## Pgam1 (Phosphoglycerate mutase), Drosophila melanogaster

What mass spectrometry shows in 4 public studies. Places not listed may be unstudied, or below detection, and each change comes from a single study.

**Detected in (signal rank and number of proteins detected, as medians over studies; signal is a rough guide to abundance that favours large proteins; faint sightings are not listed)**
  S2R+ cells — no. 130 of 4200 (1 study)
  testis — no. 360 of 5700 (1 study)
  S2 cells (Drosophila melanogaster with Cricket paralysis virus) — no. 280 of 1400 (1 study)
  S2 cells — no. 310 of 1400 (1 study)

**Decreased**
  POLγ exonuclease-deficient mtDNA mutator vs tamas wild-type control [whole third instar Drosophila melanogaster larvae]: 1.5x (n=4)